Mus musculus Dusp1 (Dual specificity protein phosphatase 1)

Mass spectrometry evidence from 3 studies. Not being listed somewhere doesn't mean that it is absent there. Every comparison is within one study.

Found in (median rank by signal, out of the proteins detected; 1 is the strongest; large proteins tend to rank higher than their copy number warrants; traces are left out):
- embryonic fibroblasts  no. 5400 of 8800 (1 study)

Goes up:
- mouse Hepa1-6 hepatoma cells | 6-AN/Cys@ZIF-8 (24 h) vs untreated | 8.3× (n=4)

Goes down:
- primary hepatocytes isolated from mouse liver, cultured | Lrrc58 siRNA B vs scramble siRNA | 1.4× (n=5)